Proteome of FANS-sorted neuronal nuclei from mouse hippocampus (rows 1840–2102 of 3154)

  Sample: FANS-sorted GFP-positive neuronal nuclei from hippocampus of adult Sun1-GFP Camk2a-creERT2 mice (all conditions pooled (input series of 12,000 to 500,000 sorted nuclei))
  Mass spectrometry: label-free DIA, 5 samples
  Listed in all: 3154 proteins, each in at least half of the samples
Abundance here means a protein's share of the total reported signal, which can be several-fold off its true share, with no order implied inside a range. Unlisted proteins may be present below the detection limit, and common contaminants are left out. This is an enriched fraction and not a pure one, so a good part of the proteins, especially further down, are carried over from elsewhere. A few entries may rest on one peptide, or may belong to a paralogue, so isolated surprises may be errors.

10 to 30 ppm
Lysophosphatidylserine lipase ABHD12 (Abhd12): usual location: endoplasmic reticulum and mitochondrion; Isobutyryl-CoA dehydrogenase, mitochondrial (Acad8): usual location: mitochondrion; Complex I assembly factor ACAD9, mitochondrial (Acad9): usual location: mitochondrion; Aggrecan core protein (Acan): usual location: secreted and extracellular space; Acyl-coenzyme A thioesterase 13 (Acot13): usual location: cytoplasm and cytosol; Afadin (Afdn): usual location: cell junction and adherens junction; Putative adenosylhomocysteinase 3 (Ahcyl2): usual location: cytoplasm and microsome; Activator of 90 kDa heat shock protein ATPase homolog 1 (Ahsa1): usual location: cytoplasm and cytosol; A-kinase anchor protein 17B (Akap17b): usual location: nucleus; 4-trimethylaminobutyraldehyde dehydrogenase (Aldh9a1): usual location: cytoplasm and cytosol; Ankyrin repeat domain-containing protein 11 (Ankrd11): usual location: nucleus; Annexin A6 (Anxa6): usual location: cytoplasm and melanosome; Adipocyte plasma membrane-associated protein (Apmap): usual location: membrane; MICOS complex subunit Mic26 (Apoo): usual location: mitochondrion and endoplasmic reticulum; RNA helicase aquarius (Aqr): usual location: nucleus and nucleoplasm; ADP-ribosylation factor 3 (Arf3/Arf1): usual location: Golgi and cytoplasm; Rho GTPase-activating protein 23 (Arhgap23); AT-rich interactive domain-containing protein 4B (Arid4b): usual location: nucleus; Outer mitochondrial transmembrane helix translocase (Atad1): usual location: mitochondrion and peroxisome; Isoform of Q8CDM1, ATPase family, AAA domain containing 2 (Atad2); ATPase family, AAA domain containing 2B (Atad2b); V-type proton ATPase subunit H (Atp6v1h): usual location: cytoplasmic vesicle and clathrin-coated vesicle membrane; B-cell CLL/lymphoma 7 protein family member B (Bcl7b); Serine hydrolase BPHL (Bphl): usual location: mitochondrion; Calcium-binding and coiled-coil domain-containing protein 1 (Calcoco1): usual location: cytoplasm and nucleus; Calcium/calmodulin-dependent protein kinase type II subunit delta (Camk2d): usual location: cell membrane and sarcolemma.
Calmodulin-binding transcription activator 2 (Camta2): usual location: nucleus; Adenylyl cyclase-associated protein 2 (Cap2): usual location: cell membrane; Capping protein, Arp2/3 and myosin-I linker protein 2 (Carmil2): usual location: cytoplasm and cytoskeleton; Carbonyl reductase [NADPH] 1 (Cbr1): usual location: cytoplasm; Coiled-coil domain-containing protein 86 (Ccdc86): usual location: nucleus and chromosome; T-complex protein 1 subunit gamma (Cct3): usual location: cytoplasm; T-complex protein 1 subunit delta (Cct4): usual location: cytoplasm and melanosome; CD81 antigen (Cd81): usual location: cell membrane and basolateral cell membrane; Cyclin-dependent kinase 5 (Cdk5): usual location: nucleus and cytoplasm; Chromodomain Y-like protein 2 (Cdyl2): usual location: nucleus; Chromodomain-helicase-DNA-binding protein 9 (Chd9): usual location: cytoplasm and nucleus; Charged multivesicular body protein 4b (Chmp4b): usual location: cytoplasm and cytosol; Creatine kinase M-type (Ckm): usual location: cytoplasm; Clathrin interactor 1 (Clint1): usual location: cytoplasm and perinuclear region; Isoform of Q61189, Methylosome subunit pICln (Clns1a); Contactin-2 (Cntn2): usual location: cell membrane; Contactin-associated protein 1 (Cntnap1): usual location: membrane and cell junction; E3 ubiquitin-protein ligase COP1 (Cop1): usual location: nucleus and cytoplasm; Coatomer subunit beta' (Copb2): usual location: cytoplasm and cytosol; COP9 signalosome complex subunit 2 (Cops2): usual location: cytoplasm and nucleus; Isoform of Q812E0, Cytoplasmic polyadenylation element binding protein 2 (Cpeb2); Cyclic AMP-responsive element-binding protein 1 (Creb1): usual location: nucleus; Alpha-crystallin B chain (Cryab): usual location: cytoplasm and cytosol; Cold shock domain-containing protein E1 (Csde1): usual location: cytoplasm and stress granule; Exportin-2 (Cse1l): usual location: cytoplasm and nucleus; Casein kinase I isoform delta (Csnk1d): usual location: cytoplasm and nucleus.
Casein kinase I isoform epsilon (Csnk1e): usual location: cytoplasm and nucleus; Chondroitin sulfate proteoglycan 5 (Cspg5): usual location: cell membrane and synaptic cell membrane; Catenin delta-1 (Ctnnd1): usual location: cell junction and adherens junction; NADH-cytochrome b5 reductase 3 (Cyb5r3): usual location: endoplasmic reticulum and mitochondrion; DAZ-associated protein 1 (Dazap1): usual location: cytoplasm and nucleus; Dendrin (Ddn): usual location: cell projection and dendritic spine membrane; Dolichyl-diphosphooligosaccharide--protein glycosyltransferase 48 kDa subunit (Ddost): usual location: endoplasmic reticulum; Probable ATP-dependent RNA helicase DDX10 (Ddx10): usual location: cytoplasm and nucleus; ATP-dependent RNA helicase DDX19A (Ddx19a): usual location: cytoplasm and nucleus; ATP-dependent RNA helicase DDX42 (Ddx42): usual location: cytoplasm and nucleus; ATP-dependent RNA helicase DDX54 (Ddx54): usual location: nucleus and nucleolus; Microprocessor complex subunit DGCR8 (Dgcr8): usual location: nucleus and nucleolus; Dehydrogenase/reductase SDR family member 4 (Dhrs4): usual location: peroxisome; Dehydrogenase/reductase SDR family member 7B (Dhrs7b): usual location: endoplasmic reticulum; Zinc finger protein neuro-d4 (Dpf1): usual location: cytoplasm and nucleus; Destrin (Dstn); Polycomb protein EED (Eed): usual location: nucleus and chromosome; EH domain-containing protein 1 (Ehd1): usual location: recycling endosome membrane and early endosome membrane; Eukaryotic translation initiation factor 4B (Eif4b); Eukaryotic translation initiation factor 4E (Eif4e): usual location: cytoplasm and p-body; Emerin (Emd): usual location: nucleus; BRCA2-interacting transcriptional repressor EMSY (Emsy): usual location: nucleus; Endonuclease domain-containing 1 protein (Endod1): usual location: secreted; General transcription and DNA repair factor IIH helicase subunit XPD (Ercc2): usual location: nucleus and cytoplasm; Electron transfer flavoprotein subunit alpha, mitochondrial (Etfa): usual location: mitochondrion; Electron transfer flavoprotein subunit beta (Etfb): usual location: mitochondrion.
Electron transfer flavoprotein-ubiquinone oxidoreductase, mitochondrial (Etfdh): usual location: mitochondrion; RNA-binding protein EWS (Ewsr1): usual location: nucleus and cytoplasm; Exocyst complex component 7 (Exoc7): usual location: cytoplasm and cytosol; Exosome complex component CSL4 (Exosc1): usual location: nucleus and nucleolus; Exosome complex component MTR3 (Exosc6): usual location: cytoplasm and nucleus; Ezrin (Ezr): usual location: apical cell membrane and cell projection; Protein FAM131B (Fam131b); Soluble lamin-associated protein of 75 kDa (Fam169a): usual location: nucleus; Protein FAM50A (Fam50a): usual location: nucleus; F-box only protein 11 (Fbxo11): usual location: nucleus and chromosome; F-box only protein 28 (Fbxo28): usual location: chromosome and centromere; F-box/WD repeat-containing protein 11 (Fbxw11): usual location: cytoplasm and nucleus; Protein FRG1 (Frg1): usual location: nucleus and cajal body; RNA-binding protein FXR1 (Fxr1): usual location: cytoplasm and cytoplasmic ribonucleoprotein granule; Isoform of Q9WVR4, FMR1 autosomal homolog 2 (Fxr2); Lysosomal alpha-glucosidase (Gaa): usual location: lysosome; Gamma-aminobutyric acid type B receptor subunit 2 (Gabbr2): usual location: cell membrane and postsynaptic cell membrane; Neuromodulin (Gap43): usual location: cell membrane and cell projection; Ganglioside-induced differentiation-associated protein 1 (Gdap1): usual location: mitochondrion and cytoplasm; Rab GDP dissociation inhibitor beta (Gdi2): usual location: cytoplasm and membrane; Guanine nucleotide-binding protein subunit alpha-11 (Gna11): usual location: cell membrane and cytoplasm; Metabotropic glutamate receptor 7 (Grm7): usual location: cell membrane; Genetic suppressor element 1 (Gse1); Glutathione S-transferase A4 (Gsta4): usual location: cytoplasm; Glutathione S-transferase P 1 (Gstp1): usual location: cytoplasm and mitochondrion; General transcription factor IIF subunit 1 (Gtf2f1): usual location: nucleus.
Isoform of P84244, Histone H3 (H3f3a); Trifunctional enzyme subunit beta, mitochondrial (Hadhb): usual location: mitochondrion and endoplasmic reticulum; Adenosine 5'-monophosphoramidase HINT1 (Hint1): usual location: cytoplasm and nucleus; Protein Hook homolog 3 (Hook3): usual location: cytoplasm and cytoskeleton; Isocitrate dehydrogenase [NADP] cytoplasmic (Idh1): usual location: cytoplasm and cytosol; Immunoglobulin-like domain-containing receptor 2 (Ildr2): usual location: endoplasmic reticulum and cell junction; Integrator complex subunit 12 (Ints12): usual location: nucleus; Junctophilin-1 (Jph1): usual location: cell membrane and endoplasmic reticulum; Junctophilin-3 (Jph3): usual location: cell membrane and endoplasmic reticulum; KAT8 regulatory NSL complex subunit 1 (Kansl1): usual location: nucleus and chromosome; KAT8 regulatory NSL complex subunit 2 (Kansl2): usual location: nucleus and mitochondrion; Histone acetyltransferase KAT5 (Kat5): usual location: nucleus and chromosome; Lysine-specific demethylase 2B (Kdm2b): usual location: nucleus and nucleolus; Kinesin-like protein KIF21A (Kif21a): usual location: cytoplasm and cytoskeleton; Keratin, type I cytoskeletal 18 (Krt18): usual location: nucleus and cytoplasm; Protein lin-7 homolog B (Lin7b): usual location: cell membrane and basolateral cell membrane; MAD2L1-binding protein (Mad2l1bp): usual location: nucleus and nucleoplasm; MAP kinase-activating death domain protein (Madd): usual location: cell membrane and cytoplasm; Mastermind-like domain-containing protein 1 (Mamld1): usual location: nucleus; Mediator of RNA polymerase II transcription subunit 17 (Med17): usual location: nucleus; Methionine aminopeptidase 1 (Metap1): usual location: cytoplasm; RNA N(6)-adenosine-methyltransferase METTL16 (Mettl16): usual location: nucleus and cytoplasm; Monoglyceride lipase (Mgll): usual location: cytoplasm and cytosol; 3-mercaptopyruvate sulfurtransferase (Mpst): usual location: cytoplasm and mitochondrion; MRG/MORF4L-binding protein (Mrgbp): usual location: nucleus; E3 ubiquitin-protein ligase MSL2 (Msl2): usual location: nucleus and chromosome.
Protein LYRIC (Mtdh): usual location: endoplasmic reticulum and nucleus; Phosphatidylinositol-3-phosphate phosphatase MTMR1 (Mtmr1): usual location: cell membrane and cytoplasm; Unconventional myosin-XVIIIa (Myo18a): usual location: Golgi and cytoplasm; Unconventional myosin-Id (Myo1d): usual location: cytoplasm and perikaryon; Neural cell adhesion molecule 2 (Ncam2): usual location: cell membrane; NCK-interacting protein with SH3 domain (Nckipsd): usual location: nucleus; NADH dehydrogenase [ubiquinone] iron-sulfur protein 7, mitochondrial (Ndufs7): usual location: mitochondrion; Negative elongation factor E (Nelfe): usual location: nucleus and chromosome; Nuclear factor related to kappa-B-binding protein (Nfrkb): usual location: nucleus; Cysteine desulfurase (Nfs1): usual location: mitochondrion; Nuclear transcription factor Y subunit gamma (Nfyc): usual location: nucleus; Nucleolar protein 11 (Nol11): usual location: nucleus and nucleolus; Npcd readthrough, Neuronal pentraxin chromo domain (Npcd); Neuronal pentraxin-1 (Nptx1): usual location: secreted and cytoplasmic vesicle; GTPase NRas (Nras): usual location: cell membrane and Golgi; Neuritin (Nrn1): usual location: cell membrane and synapse; RNA cytosine C(5)-methyltransferase NSUN2 (Nsun2): usual location: nucleus and nucleolus; OCIA domain-containing protein 1 (Ociad1): usual location: endosome; Succinyl-CoA:3-ketoacid coenzyme A transferase 1, mitochondrial (Oxct1): usual location: mitochondrion; Phosphofurin acidic cluster sorting protein 1 (Pacs1): usual location: Golgi; Protein kinase C and casein kinase substrate in neurons protein 1 (Pacsin1): usual location: cytoplasm and cell projection; Serine/threonine-protein kinase PAK 2 (Pak2): usual location: cytoplasm and nucleus; Polycomb group RING finger protein 1 (Pcgf1): usual location: nucleus; Polycomb group RING finger protein 6 (Pcgf6): usual location: nucleus; Astrocytic phosphoprotein PEA-15 (Pea15): usual location: cytoplasm; PEX5-related protein (Pex5l): usual location: cytoplasm and membrane.
PHD finger protein 24 (Phf24); PIN2/TERF1-interacting telomerase inhibitor 1 (Pinx1): usual location: nucleus and nucleolus; Phosphatidylinositol 5-phosphate 4-kinase type-2 gamma (Pip4k2c): usual location: endoplasmic reticulum and cytoplasm; Phosphatidylinositol 4-phosphate 5-kinase type-1 gamma (Pip5k1c): usual location: cell membrane and endomembrane system; Plakophilin-1 (Pkp1): usual location: nucleus and cytoplasm; Isoform of E9Q6H8, Pleckstrin homology domain containing, family A member 5 (Plekha5); DNA-directed RNA polymerase I subunit RPA12 (Polr1h): usual location: nucleus and nucleolus; DNA-directed RNA polymerases I, II, and III subunit RPABC2 (Polr2f): usual location: nucleus and nucleolus; DNA-directed RNA polymerase II subunit RPB11 (Polr2j): usual location: nucleus; Protein phosphatase methylesterase 1 (Ppme1); Serine/threonine-protein phosphatase 2A 56 kDa regulatory subunit epsilon isoform (Ppp2r5e): usual location: cytoplasm; Calcineurin subunit B type 1 (Ppp3r1): usual location: cytoplasm and cytosol; PR domain zinc finger protein 10 (Prdm10): usual location: nucleus; cAMP-dependent protein kinase type I-alpha regulatory subunit (Prkar1a): usual location: cell membrane; PRKR-interacting protein 1 (Prkrip1): usual location: nucleus and nucleolus; Proline rich 36 (Prr36); Prostamide/prostaglandin F synthase (Prxl2b): usual location: cytoplasm and cytosol; Proteasome subunit alpha type-4 (Psma4): usual location: cytoplasm and nucleus; 26S proteasome regulatory subunit 7 (Psmc2): usual location: cytoplasm; 26S proteasome regulatory subunit 8 (Psmc5): usual location: cytoplasm and nucleus; 26S proteasome non-ATPase regulatory subunit 4 (Psmd4); Phosphatidylserine synthase 1 (Ptdss1): usual location: endoplasmic reticulum; Isoform of P18052, Receptor-type tyrosine-protein phosphatase alpha (Ptpra); Uncharacterized protein C1orf198 homolog (Q8C3W1): usual location: cytoplasm; Ras-related protein Rab-18 (Rab18): usual location: endoplasmic reticulum and Golgi; Ras-related protein Rab-21 (Rab21): usual location: endoplasmic reticulum and Golgi.
Isoform of P35288, RAB23, member RAS oncogene family (Rab23); Ras-related protein Rab-35 (Rab35): usual location: cell membrane and membrane; Ras-related protein Rab-3D (Rab3d): usual location: cell membrane; Rab3 GTPase-activating protein catalytic subunit (Rab3gap1): usual location: cytoplasm and endoplasmic reticulum; Ras-related protein Rab-4B (Rab4b): usual location: cell membrane and early endosome membrane; Ras-related protein Rab-6A (Rab6a): usual location: Golgi and cytoplasmic vesicle; Ras-related protein Rab-8B (Rab8b): usual location: cell membrane and cytoplasmic vesicle; Ras-related protein Ral-B (Ralb): usual location: cell membrane and midbody; Ras-related protein Rap-2b (Rap2b): usual location: recycling endosome membrane; RasGAP-activating-like protein 1 (Rasal1); RNA-binding protein 27 (Rbm27): usual location: cytoplasm and nucleus; Isoform of Q80U40, RIMS binding protein 2 (Rimbp2); Rearranged L-myc fusion sequence (Rlf); Regulator of microtubule dynamics protein 3 (Rmdn3): usual location: mitochondrion and cytoplasm; E3 ubiquitin-protein ligase RNF170 (Rnf170): usual location: endoplasmic reticulum; E3 ubiquitin-protein ligase RNF6 (Rnf6): usual location: nucleus and cytoplasm; Large ribosomal subunit protein eL33 (Rpl35a): usual location: cytoplasm; Large ribosomal subunit protein eL43 (Rpl37a): usual location: cytoplasm; Small ribosomal subunit protein eS26 (Rps26): usual location: cytoplasm and cytosol; Ribosomal RNA processing protein 1 homolog B (Rrp1b): usual location: nucleus and nucleolus; Isoform of Q3UFY0, rRNA biogenesis protein RRP36 (Rrp36); Ribosomal RNA-processing protein 8 (Rrp8): usual location: nucleus and nucleolus; Round spermatid basic protein 1-like (Rsbn1l); Ryanodine receptor 2 (Ryr2): usual location: sarcoplasmic reticulum membrane; Sterile alpha motif domain-containing protein 1 (Samd1): usual location: nucleus and chromosome; Spliceosome associated factor 3, U4/U6 recycling protein (Sart3): usual location: nucleus and nucleoplasm.
Transcriptional repressor scratch 1 (Scrt1): usual location: nucleus; Syntenin-1 (Sdcbp): usual location: cell junction and focal adhesion; SEC14-like protein 2 (Sec14l2): usual location: cytoplasm and nucleus; Vesicle-trafficking protein SEC22b (Sec22b): usual location: endoplasmic reticulum and Golgi; Septin-2 (Septin2): usual location: cytoplasm and cytoskeleton; Septin-9 (Septin9): usual location: cytoplasm and cytoskeleton; Isoform of Q8C267, SET domain bifurcated protein 2 variant C (Setdb2); Isoform of Q64213, Splicing factor 1 (Sf1); SH3 domain-binding glutamic acid-rich-like protein 3 (Sh3bgrl3): usual location: cytoplasm and cytosol; S-phase kinase-associated protein 1 (Skp1); Choline transporter-like protein 1 (Slc44a1): usual location: cell membrane and mitochondrion; Large neutral amino acids transporter small subunit 1 (Slc7a5): usual location: apical cell membrane and cell membrane; Slit homolog 3 protein (Slit3): usual location: secreted; Stromal membrane-associated protein 2 (Smap2): usual location: cytoplasm; Structural maintenance of chromosomes protein 6 (Smc6): usual location: nucleus and chromosome; Sphingomyelin phosphodiesterase 3 (Smpd3): usual location: Golgi and cell membrane; Spindlin-1 (Spin1): usual location: nucleus and cytoplasm; Sepiapterin reductase (Spr): usual location: cytoplasm; SLIT-ROBO Rho GTPase-activating protein 3 (Srgap3); Signal recognition particle 14 kDa protein (Srp14): usual location: cytoplasm; Translocon-associated protein subunit delta (Ssr4): usual location: endoplasmic reticulum; Stromal interaction molecule 2 (Stim2): usual location: endoplasmic reticulum; Striatin-3 (Strn3): usual location: cytoplasm and membrane; Syntaxin-binding protein 5-like (Stxbp5l): usual location: cytoplasm and cell membrane; Small ubiquitin-related modifier 3 (Sumo3): usual location: cytoplasm and nucleus; Small VCP/p97-interacting protein (Svip): usual location: membrane and smooth endoplasmic reticulum membrane.
Nesprin-3 (Syne3): usual location: nucleus and rough endoplasmic reticulum; Isoform of Q9R0N7, Synaptotagmin VII (Syt7); Transcriptional adapter 3 (Tada3): usual location: nucleus; Transgelin-3 (Tagln3); Testis-expressed protein 10 (Tex10): usual location: nucleus and nucleolus; Trimethylguanosine synthase (Tgs1): usual location: cytoplasm and nucleus; Tight junction protein 1 (Tjp1): usual location: cell membrane and cell junction; Tight junction protein 2 (Tjp2): usual location: cell junction and adherens junction; Isoform of Q71LX4, Talin 2 (Tln2); Tropomodulin-1 (Tmod1): usual location: cytoplasm and cytoskeleton; Transmembrane and ubiquitin-like domain-containing protein 1 (Tmub1): usual location: membrane and postsynaptic cell membrane; E3 ubiquitin-protein ligase TRIM9 (Trim9): usual location: cytoplasm and cell projection; Thioredoxin-like protein 1 (Txnl1): usual location: cytoplasm and nucleus; Ubiquitin-conjugating enzyme E2 D3 (Ube2d3/Ube2d1/Ube2d2): usual location: cell membrane and endosome membrane; Upstream-binding protein 1 (Ubp1/Tfcp2): usual location: nucleus; Ubiquitin carboxyl-terminal hydrolase 36 (Usp36): usual location: nucleus and nucleolus; Ubiquitin carboxyl-terminal hydrolase 7 (Usp7): usual location: nucleus and cytoplasm; Ubiquitin carboxyl-terminal hydrolase 9X (Usp9x): usual location: cytoplasm and cytosol; WW domain-binding protein 4 (Wbp4): usual location: nucleus; WD repeat-containing protein 55 (Wdr55): usual location: nucleus and nucleolus; Splicing factor YJU2 (Yju2): usual location: nucleus; Zinc finger CCCH domain-containing protein 6 (Zc3h6); Zinc finger protein 212 (Zfp212); Zinc finger protein 831 (Zfp831); Zinc finger protein 263 (Znf263): usual location: nucleus; Zinc finger protein 608 (Znf608).
Zinc finger protein 655 (Znf655): usual location: nucleus; Zinc finger protein 668 (Znf668): usual location: nucleus; Isoform of Q6DI92, Zinc finger SWIM-type containing 9 (Zswim9).